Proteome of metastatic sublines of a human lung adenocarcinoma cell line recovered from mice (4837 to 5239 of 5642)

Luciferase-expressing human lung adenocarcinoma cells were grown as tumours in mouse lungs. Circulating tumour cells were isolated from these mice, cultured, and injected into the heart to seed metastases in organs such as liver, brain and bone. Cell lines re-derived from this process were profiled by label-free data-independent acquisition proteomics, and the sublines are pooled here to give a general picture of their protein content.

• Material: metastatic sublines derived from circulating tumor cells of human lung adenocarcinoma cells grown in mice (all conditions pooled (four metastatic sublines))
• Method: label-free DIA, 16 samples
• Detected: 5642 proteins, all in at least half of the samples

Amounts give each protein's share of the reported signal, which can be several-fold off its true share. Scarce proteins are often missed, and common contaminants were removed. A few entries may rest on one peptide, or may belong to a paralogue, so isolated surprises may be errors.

• NHSL1 — 2 ppm, found in 10 of 16
• ZNF22 — 2 ppm, found in 9 of 16
• PKNOX1 — 2 ppm, found in 14 of 16
• LARP7 — 2 ppm
• BCAR1 — 2 ppm, found in 12 of 16
• RHPN1 — 2 ppm, found in 8 of 16
• PPP1R9A — 2 ppm, found in 10 of 16
• TSPAN14 — 2 ppm, found in 13 of 16
• SAPCD2 — 2 ppm, found in 9 of 16
• RFX1 — 2 ppm, found in 9 of 16
• RAI14 — 2 ppm
• KANSL2 — 2 ppm, found in 15 of 16
• PTDSS1 — 2 ppm
• COPS3 — 2 ppm, found in 12 of 16
• BNIP3L — 2 ppm, found in 14 of 16
• SEPTIN4 — 1.9 ppm, found in 15 of 16
• VPS37A — 1.9 ppm
• NID1 — 1.9 ppm, found in 9 of 16
• GLE1 — 1.9 ppm, found in 15 of 16
• UTP15 — 1.9 ppm, found in 15 of 16
• BRPF1 — 1.9 ppm, found in 8 of 16
• MAOA — 1.9 ppm, found in 9 of 16
• KLF10 — 1.9 ppm, found in 11 of 16
• TRERF1 — 1.9 ppm, found in 10 of 16
• AAMDC — 1.9 ppm, found in 15 of 16
• LRRC41 — 1.9 ppm, found in 12 of 16
• FAM234A — 1.9 ppm, found in 15 of 16
• RWDD4 — 1.9 ppm, found in 12 of 16
• TAF1C — 1.9 ppm, found in 8 of 16
• KXD1 — 1.9 ppm, found in 14 of 16
• SEPTIN10 — 1.9 ppm
• TIMM17A — 1.9 ppm, found in 15 of 16
• HDDC3 — 1.9 ppm, found in 9 of 16
• MZT1 — 1.9 ppm, found in 14 of 16
• LIN28B — 1.9 ppm, found in 8 of 16
• RTL8A — 1.9 ppm, found in 9 of 16
• ST3GAL4 — 1.9 ppm, found in 13 of 16
• GCHFR — 1.9 ppm, found in 9 of 16
• SLC25A46 — 1.9 ppm, found in 11 of 16
• NANP — 1.9 ppm, found in 11 of 16
• GOLGA7 — 1.9 ppm, found in 13 of 16
• HAUS5 — 1.9 ppm, found in 12 of 16
• POLR1H — 1.9 ppm, found in 8 of 16
• STAT6 — 1.9 ppm, found in 12 of 16
• GGACT — 1.9 ppm, found in 10 of 16
• MAGED2 — 1.9 ppm, found in 10 of 16
• WIZ — 1.9 ppm, found in 14 of 16
• EDIL3 — 1.8 ppm, found in 8 of 16
• TAMM41 — 1.8 ppm, found in 13 of 16
• CAPN7 — 1.8 ppm, found in 14 of 16
• ITGA3 — 1.8 ppm, found in 9 of 16
• RINT1 — 1.8 ppm, found in 12 of 16
• PTGR2 — 1.8 ppm, found in 14 of 16
• PLCD1 — 1.8 ppm, found in 11 of 16
• ICE2 — 1.8 ppm
• CPNE2 — 1.8 ppm
• TAF6L — 1.8 ppm, found in 14 of 16
• TFPT — 1.8 ppm, found in 14 of 16
• PCGF6 — 1.8 ppm, found in 13 of 16
• GPRIN1 — 1.8 ppm, found in 15 of 16
• INTS7 — 1.8 ppm, found in 14 of 16
• ESRP1 — 1.8 ppm, found in 8 of 16
• THBS1 — 1.8 ppm, found in 10 of 16
• IER2 — 1.8 ppm, found in 10 of 16
• ORC4 — 1.8 ppm, found in 15 of 16
• ZDHHC7 — 1.8 ppm, found in 13 of 16
• ZNF444 — 1.8 ppm, found in 11 of 16
• TEFM — 1.8 ppm, found in 15 of 16
• PGM2L1 — 1.8 ppm, found in 11 of 16
• CLK3 — 1.8 ppm, found in 12 of 16
• P4HTM — 1.8 ppm, found in 11 of 16
• NDUFAF5 — 1.8 ppm, found in 12 of 16
• MIEN1 — 1.8 ppm, found in 13 of 16
• OGA — 1.8 ppm
• NUDT4 — 1.8 ppm, found in 13 of 16
• PLEKHF2 — 1.8 ppm
• MKRN2 — 1.8 ppm, found in 15 of 16
• BACH1 — 1.8 ppm, found in 14 of 16
• UQCR10 — 1.7 ppm, found in 14 of 16
• ABLIM3 — 1.7 ppm, found in 14 of 16
• GMPPA — 1.7 ppm, found in 12 of 16
• SOX2 — 1.7 ppm, found in 8 of 16
• ZEB2 — 1.7 ppm, found in 10 of 16
• RUSF1 — 1.7 ppm, found in 11 of 16
• SLC25A12 — 1.7 ppm, found in 10 of 16
• CRYM — 1.7 ppm, found in 8 of 16
• CDC42EP4 — 1.7 ppm, found in 15 of 16
• SCRIB — 1.7 ppm, found in 14 of 16
• PES1 — 1.7 ppm, found in 13 of 16
• TBC1D8 — 1.7 ppm, found in 9 of 16
• BLOC1S5 — 1.7 ppm, found in 15 of 16
• ZSCAN18 — 1.7 ppm, found in 8 of 16
• BLOC1S6 — 1.7 ppm, found in 13 of 16
• ZNF114 — 1.7 ppm, found in 8 of 16
• SET — 1.7 ppm, found in 8 of 16
• PIAS3 — 1.7 ppm, found in 10 of 16
• ZBTB11 — 1.7 ppm, found in 10 of 16
• TWNK — 1.7 ppm
• CD46 — 1.7 ppm
• STEAP1 — 1.7 ppm, found in 10 of 16
• TENT4B — 1.7 ppm, found in 15 of 16
• POLR2J — 1.7 ppm, found in 15 of 16
• ZMYND11 — 1.7 ppm, found in 10 of 16
• ATXN7L2 — 1.7 ppm, found in 8 of 16
• CFH — 1.7 ppm, found in 11 of 16
• DGKA — 1.7 ppm, found in 12 of 16
• RB1CC1 — 1.7 ppm
• PPP1R21 — 1.7 ppm
• ELMO2 — 1.7 ppm, found in 11 of 16
• FAM110A — 1.7 ppm, found in 8 of 16
• PCGF2 — 1.7 ppm, found in 14 of 16
• AMD1 — 1.7 ppm, found in 10 of 16
• CD99L2 — 1.7 ppm, found in 12 of 16
• CAMSAP3 — 1.7 ppm
• SH3KBP1 — 1.7 ppm, found in 9 of 16
• RIOK2 — 1.7 ppm, found in 15 of 16
• TRIM2 — 1.7 ppm, found in 8 of 16
• RPS27L — 1.7 ppm, found in 11 of 16
• GPR39 — 1.7 ppm
• ATXN1 — 1.7 ppm, found in 10 of 16
• WDR59 — 1.7 ppm, found in 14 of 16
• GBA1 — 1.7 ppm, found in 10 of 16
• PPM1D — 1.7 ppm, found in 11 of 16
• CHUK — 1.7 ppm
• ZNF687 — 1.6 ppm, found in 11 of 16
• FZD6 — 1.6 ppm, found in 8 of 16
• GPR180 — 1.6 ppm
• NTRK3 — 1.6 ppm, found in 8 of 16
• RBM20 — 1.6 ppm, found in 9 of 16
• TFDP1 — 1.6 ppm, found in 8 of 16
• BOLA3 — 1.6 ppm, found in 11 of 16
• NUF2 — 1.6 ppm, found in 12 of 16
• RCCD1 — 1.6 ppm, found in 9 of 16
• ATF7IP — 1.6 ppm, found in 10 of 16
• KIAA1217 — 1.6 ppm
• STAT5B — 1.6 ppm, found in 12 of 16
• RAB22A — 1.6 ppm, found in 15 of 16
• CHPT1 — 1.6 ppm, found in 10 of 16
• SGO2 — 1.6 ppm, found in 13 of 16
• EEF1D — 1.6 ppm
• BCL10 — 1.6 ppm, found in 14 of 16
• MALSU1 — 1.6 ppm, found in 9 of 16
• CRTC2 — 1.6 ppm, found in 14 of 16
• STX10 — 1.6 ppm, found in 9 of 16
• ARMC8 — 1.6 ppm
• PGS1 — 1.6 ppm
• TOR3A — 1.6 ppm, found in 8 of 16
• CLDN2 — 1.6 ppm, found in 8 of 16
• INPP4B — 1.6 ppm, found in 12 of 16
• SUV39H1 — 1.6 ppm, found in 15 of 16
• RALYL — 1.6 ppm, found in 15 of 16
• EXOSC3 — 1.6 ppm, found in 9 of 16
• SP3 — 1.6 ppm, found in 11 of 16
• ERCC5 — 1.6 ppm
• PTRHD1 — 1.6 ppm, found in 15 of 16
• EP400P1 — 1.6 ppm
• CRCP — 1.6 ppm, found in 11 of 16
• IDH3G — 1.5 ppm, found in 12 of 16
• ENTR1 — 1.5 ppm, found in 10 of 16
• CASP2 — 1.5 ppm, found in 12 of 16
• TRNAU1AP — 1.5 ppm, found in 11 of 16
• IQCD — 1.5 ppm, found in 9 of 16
• ZKSCAN8 — 1.5 ppm, found in 10 of 16
• IDS — 1.5 ppm, found in 10 of 16
• PFDN5 — 1.5 ppm, found in 8 of 16
• SIRT1 — 1.5 ppm
• TRIM36 — 1.5 ppm, found in 10 of 16
• LYN — 1.5 ppm, found in 12 of 16
• CCDC88A — 1.5 ppm, found in 9 of 16
• NEDD4L — 1.5 ppm, found in 10 of 16
• SEZ6L2 — 1.5 ppm, found in 10 of 16
• USF2 — 1.5 ppm
• GNB1L — 1.5 ppm, found in 13 of 16
• ACTMAP — 1.5 ppm, found in 10 of 16
• RBCK1 — 1.5 ppm, found in 11 of 16
• ACAD11 — 1.5 ppm, found in 9 of 16
• NOL8 — 1.5 ppm, found in 10 of 16
• CSNK1G3 — 1.5 ppm, found in 15 of 16
• MNT — 1.5 ppm
• BRI3BP — 1.5 ppm, found in 10 of 16
• HM13 — 1.5 ppm, found in 14 of 16
• L3MBTL2 — 1.5 ppm, found in 13 of 16
• NUDT8 — 1.5 ppm, found in 15 of 16
• USE1 — 1.5 ppm
• ZMYM3 — 1.5 ppm, found in 14 of 16
• PBX1 — 1.5 ppm, found in 8 of 16
• CEP350 — 1.5 ppm, found in 12 of 16
• RAB3B — 1.5 ppm, found in 8 of 16
• DNAJC21 — 1.5 ppm, found in 15 of 16
• KDM6A — 1.5 ppm, found in 13 of 16
• PPIE — 1.5 ppm
• MRI1 — 1.5 ppm, found in 11 of 16
• NRM — 1.5 ppm, found in 9 of 16
• PPP1R16A — 1.5 ppm, found in 14 of 16
• PRKD2 — 1.5 ppm, found in 14 of 16
• SERBP1 — 1.4 ppm, found in 10 of 16
• CCN2 — 1.4 ppm, found in 10 of 16
• CEP44 — 1.4 ppm, found in 15 of 16
• LDOC1 — 1.4 ppm, found in 11 of 16
• ATG5 — 1.4 ppm, found in 10 of 16
• CPSF4 — 1.4 ppm
• SRSF2 — 1.4 ppm, found in 11 of 16
• NCOA3 — 1.4 ppm, found in 12 of 16
• VSTM2L — 1.4 ppm, found in 12 of 16
• TUBA4B — 1.4 ppm, found in 8 of 16
• EIF1AY — 1.4 ppm, found in 8 of 16
• ATP11A — 1.4 ppm, found in 10 of 16
• SPANXD/SPANXC — 1.4 ppm, found in 8 of 16
• BIN1 — 1.4 ppm, found in 8 of 16
• PARN — 1.4 ppm, found in 8 of 16
• MAPK14 — 1.4 ppm, found in 8 of 16
• MFSD8 — 1.4 ppm, found in 14 of 16
• COA5 — 1.4 ppm, found in 15 of 16
• ATF6 — 1.4 ppm, found in 11 of 16
• PFKFB4 — 1.4 ppm, found in 8 of 16
• TRIM14 — 1.4 ppm, found in 9 of 16
• ATG3 — 1.4 ppm, found in 15 of 16
• GPRC5C — 1.4 ppm
• KHDC4 — 1.4 ppm, found in 14 of 16
• PRPS1L1 — 1.4 ppm, found in 10 of 16
• ADPGK — 1.4 ppm, found in 10 of 16
• CALCOCO2 — 1.4 ppm, found in 12 of 16
• COQ7 — 1.4 ppm, found in 11 of 16
• NDUFA13 — 1.4 ppm, found in 8 of 16
• GCM1 — 1.4 ppm, found in 13 of 16
• ESYT2 — 1.4 ppm
• RABEPK — 1.4 ppm, found in 15 of 16
• CLCC1 — 1.4 ppm
• E2F4 — 1.4 ppm, found in 11 of 16
• SUMO1 — 1.4 ppm
• MTCL2 — 1.4 ppm, found in 14 of 16
• FDX2 — 1.4 ppm, found in 14 of 16
• GATAD2A — 1.3 ppm, found in 9 of 16
• ZFTRAF1 — 1.3 ppm, found in 13 of 16
• UBE2E3/UBE2E2 — 1.3 ppm, found in 9 of 16
• TMEM237 — 1.3 ppm, found in 15 of 16
• ABLIM1 — 1.3 ppm, found in 13 of 16
• METTL15 — 1.3 ppm
• TRIP12 — 1.3 ppm, found in 15 of 16
• TTF2 — 1.3 ppm
• DNA2 — 1.3 ppm, found in 12 of 16
• CNOT7 — 1.3 ppm, found in 13 of 16
• MAPT — 1.3 ppm, found in 8 of 16
• KDSR — 1.3 ppm, found in 9 of 16
• IFIT1 — 1.3 ppm, found in 10 of 16
• HLA-H — 1.3 ppm, found in 8 of 16
• TCP11L1 — 1.3 ppm, found in 10 of 16
• ALG3 — 1.3 ppm, found in 15 of 16
• COL3A1 — 1.3 ppm, found in 10 of 16
• WFDC2 — 1.3 ppm, found in 9 of 16
• CEBPG — 1.3 ppm, found in 15 of 16
• ATRN — 1.3 ppm, found in 13 of 16
• MAN1B1 — 1.3 ppm, found in 13 of 16
• DHRSX — 1.3 ppm, found in 13 of 16
• TRAPPC12 — 1.3 ppm, found in 11 of 16
• WDR45B — 1.3 ppm, found in 10 of 16
• NOL3 — 1.3 ppm, found in 11 of 16
• COL12A1 — 1.3 ppm, found in 9 of 16
• HES1 — 1.3 ppm, found in 8 of 16
• GATAD1 — 1.3 ppm, found in 15 of 16
• NGLY1 — 1.3 ppm, found in 13 of 16
• ZNF460 — 1.3 ppm, found in 15 of 16
• CUL4B — 1.3 ppm, found in 14 of 16
• FGD6 — 1.3 ppm, found in 14 of 16
• ARFGAP2 — 1.3 ppm
• AGAP1 — 1.3 ppm, found in 9 of 16
• CRYL1 — 1.3 ppm, found in 10 of 16
• WRAP53 — 1.3 ppm, found in 10 of 16
• PLRG1 — 1.3 ppm, found in 10 of 16
• ANKRD12/ANKRD11 — 1.2 ppm, found in 15 of 16
• GOPC — 1.2 ppm
• URI1 — 1.2 ppm
• CAAP1 — 1.2 ppm
• KIF18A — 1.2 ppm
• ACBD4 — 1.2 ppm, found in 11 of 16
• STX5 — 1.2 ppm, found in 14 of 16
• TRA2A — 1.2 ppm, found in 14 of 16
• VAV2 — 1.2 ppm, found in 10 of 16
• HDGFL2 — 1.2 ppm, found in 12 of 16
• MBLAC2 — 1.2 ppm
• MCRIP2 — 1.2 ppm
• MED13L — 1.2 ppm, found in 15 of 16
• GLIPR1 — 1.2 ppm, found in 8 of 16
• GALNT14 — 1.2 ppm, found in 10 of 16
• RALBP1 — 1.2 ppm, found in 8 of 16
• COQ8A — 1.2 ppm
• RRAGA — 1.2 ppm, found in 13 of 16
• ATE1 — 1.2 ppm, found in 8 of 16
• LGALS9B/LGALS9C — 1.2 ppm, found in 8 of 16
• ATG16L1 — 1.2 ppm
• C5orf22 — 1.2 ppm, found in 15 of 16
• ENAH — 1.2 ppm, found in 8 of 16
• KMT2C — 1.2 ppm, found in 15 of 16
• SERPINE2 — 1.2 ppm, found in 10 of 16
• ABCB6 — 1.2 ppm, found in 8 of 16
• NAA16 — 1.2 ppm, found in 10 of 16
• GPRIN3 — 1.2 ppm, found in 8 of 16
• RASAL2 — 1.2 ppm, found in 13 of 16
• RPAP1 — 1.2 ppm, found in 9 of 16
• CCDC25 — 1.2 ppm, found in 14 of 16
• RSF1 — 1.2 ppm, found in 10 of 16
• FOSL2 — 1.2 ppm, found in 12 of 16
• CDK19 — 1.2 ppm, found in 15 of 16
• SKA1 — 1.2 ppm, found in 14 of 16
• SMAGP — 1.2 ppm, found in 8 of 16
• MRPL52 — 1.2 ppm, found in 10 of 16
• RNF115 — 1.2 ppm, found in 14 of 16
• CPNE4 — 1.1 ppm, found in 11 of 16
• MAP4K3 — 1.1 ppm, found in 12 of 16
• CUEDC2 — 1.1 ppm, found in 9 of 16
• EOGT — 1.1 ppm
• IMPACT — 1.1 ppm
• BSDC1 — 1.1 ppm, found in 9 of 16
• CDC7 — 1.1 ppm, found in 13 of 16
• AS3MT — 1.1 ppm, found in 9 of 16
• ARNT — 1.1 ppm, found in 11 of 16
• PPP6R3 — 1.1 ppm, found in 12 of 16
• RAB38 — 1.1 ppm, found in 8 of 16
• LY6D — 1.1 ppm, found in 11 of 16
• NDUFA11 — 1.1 ppm, found in 13 of 16
• THAP12 — 1.1 ppm, found in 9 of 16
• GPR107 — 1.1 ppm, found in 13 of 16
• TDRP — 1.1 ppm, found in 8 of 16
• JADE1 — 1.1 ppm, found in 9 of 16
• SIRT7 — 1.1 ppm, found in 8 of 16
• PMS2P11 — 1.1 ppm, found in 13 of 16
• CDCA3 — 1.1 ppm, found in 11 of 16
• RASSF7 — 1.1 ppm, found in 15 of 16
• LIAS — 1.1 ppm, found in 12 of 16
• PDE8A — 1.1 ppm, found in 13 of 16
• UBE2A — 1.1 ppm, found in 8 of 16
• PIGS — 1.1 ppm, found in 15 of 16
• SNX24 — 1.1 ppm, found in 13 of 16
• PSMB8 — 1.1 ppm, found in 8 of 16
• BTD — 1.1 ppm, found in 11 of 16
• SLC7A11 — 1.1 ppm, found in 8 of 16
• PCSK1N — 1.1 ppm, found in 8 of 16
• ERF — 1.1 ppm, found in 11 of 16
• TP53I11 — 1.1 ppm, found in 9 of 16
• NECAP1 — 1.1 ppm, found in 8 of 16
• GTF2H5 — 1.1 ppm, found in 15 of 16
• MCRS1 — 1.1 ppm, found in 10 of 16
• MPC2 — 1.1 ppm, found in 14 of 16
• NR2C2 — 1.1 ppm
• NEURL4 — 1.1 ppm, found in 15 of 16
• KNSTRN — 1.1 ppm, found in 12 of 16
• RETREG2 — 1.1 ppm, found in 10 of 16
• TAPBPL — 1.1 ppm, found in 8 of 16
• NCOR1 — 1.1 ppm
• HDAC4 — 1.1 ppm, found in 11 of 16
• BORCS5 — 1 ppm, found in 10 of 16
• RAB3A — 1 ppm, found in 12 of 16
• CBX6 — 1 ppm, found in 9 of 16
• PRPF6 — 1 ppm
• MYH10 — 1 ppm, found in 9 of 16
• CUEDC1 — 1 ppm, found in 13 of 16
• TUBGCP2 — 1 ppm, found in 15 of 16
• B4GAT1 — 1 ppm, found in 13 of 16
• MTFMT — 1 ppm, found in 14 of 16
• PPFIA3 — 1 ppm, found in 11 of 16
• TEAD3 — 1 ppm, found in 10 of 16
• CLASP2 — 1 ppm, found in 14 of 16
• PACSIN2 — 1 ppm
• ING1 — 1 ppm, found in 10 of 16
• ADAT2 — 1 ppm, found in 14 of 16
• DCAF16 — 1 ppm, found in 8 of 16
• IGFBP6 — 1 ppm, found in 11 of 16
• ZNF146 — 1 ppm, found in 12 of 16
• CLINT1 — 1 ppm
• NFIL3 — 0.99 ppm, found in 10 of 16
• AK6 — 0.99 ppm, found in 12 of 16
• NFKBIE — 0.99 ppm, found in 15 of 16
• NCAPG2 — 0.99 ppm, found in 9 of 16
• MTRF1L — 0.99 ppm, found in 10 of 16
• SIK3 — 0.99 ppm, found in 13 of 16
• ITM2C — 0.99 ppm, found in 9 of 16
• ANAPC4 — 0.99 ppm, found in 8 of 16
• AHNAK2 — 0.98 ppm, found in 9 of 16
• FBXO3 — 0.97 ppm, found in 11 of 16
• MFN1 — 0.97 ppm
• R3HDM2 — 0.97 ppm, found in 9 of 16
• DSC2 — 0.96 ppm, found in 9 of 16
• COPS8 — 0.96 ppm, found in 8 of 16
• MTNAP1 — 0.95 ppm, found in 13 of 16
• SLC25A24 — 0.95 ppm, found in 9 of 16
• RNF149 — 0.95 ppm, found in 10 of 16
• GMPR2 — 0.95 ppm, found in 9 of 16
• CDC26 — 0.95 ppm, found in 10 of 16
• YLPM1 — 0.94 ppm, found in 9 of 16
• PRKRIP1 — 0.94 ppm, found in 11 of 16
• DDX56 — 0.93 ppm, found in 14 of 16
• RIBC1 — 0.93 ppm, found in 9 of 16
• QKI — 0.93 ppm, found in 10 of 16
• PVR — 0.93 ppm
• E2F3 — 0.93 ppm, found in 14 of 16
• FLOT1 — 0.92 ppm, found in 13 of 16
• AGGF1 — 0.92 ppm
• ZFYVE16 — 0.92 ppm, found in 9 of 16
• RALGAPB — 0.92 ppm, found in 8 of 16
• ADD3 — 0.92 ppm, found in 8 of 16
• PRPF38B — 0.92 ppm, found in 10 of 16
• MIER1 — 0.92 ppm, found in 11 of 16
• IRAK4 — 0.92 ppm, found in 11 of 16